idh-2, Isocitrate dehydrogenase, Caenorhabditis elegans

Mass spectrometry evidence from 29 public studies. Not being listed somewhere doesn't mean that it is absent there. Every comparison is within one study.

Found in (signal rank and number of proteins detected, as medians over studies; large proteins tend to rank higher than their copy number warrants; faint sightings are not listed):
* dauer larva | #76 of 3100 (1 study)
* larva | #100 of 3300 (1 study)
* whole animal | #710 of 4700 (4 studies, 410 to 920)
* young adult | #870 of 4900 (3 studies, 430 to 2000)
* whole organism | #890 of 4100 (6 studies, 760 to 1400)
* whole body | #730 of 1800 (7 studies, 330 to 1300)
* whole worm | #650 of 1400 (1 study)
* L4 larva | #760 of 1700 (1 study)
* adult worm | #850 of 2100 (1 study)
* intestine | #870 of 2100 (1 study)
* embryo | #1300 of 1900 (1 study)

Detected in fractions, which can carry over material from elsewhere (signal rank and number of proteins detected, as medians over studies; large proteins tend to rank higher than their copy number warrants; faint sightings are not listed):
* whole-animal lysate, insoluble fraction | #420 of 2700 (1 study)
* whole-animal lysate, soluble fraction | #670 of 4000 (1 study)
* whole animal, insoluble fraction | #870 of 3900 (1 study)

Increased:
* whole day 5 adult Caenorhabditis elegans worms | rpn-6 RNAi vs empty vector RNAi | 1.8-fold (n=3)

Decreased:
* single whole adult Caenorhabditis elegans worms | adult day 10 vs adult day 1 | 1.7-fold (n=10)
* whole adult C. elegans worms | day 15 vs day 1 of adulthood, wild type | 2-fold (n=4)

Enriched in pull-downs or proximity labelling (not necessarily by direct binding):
* immunoprecipitates from wild-type Caenorhabditis elegans at day 5 of adulthood | anti-Lys48-linked polyubiquitin IP vs anti-FLAG control IP | quantified only in K48 polyUb IP (n=3)
* TurboID proximity-labelling pull-downs from adult Caenorhabditis elegans | TurboID::PRG-1 pull-down vs TurboID::PIE-1 3'UTR control | 3-fold (n=3)

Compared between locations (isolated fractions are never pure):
* Caenorhabditis elegans | gonad vs intestine, single-worm tissue | 8.4-fold lower (n=6)
* Caenorhabditis elegans | gonad vs intestine, tissue pooled from five worms | 26-fold lower (n=4)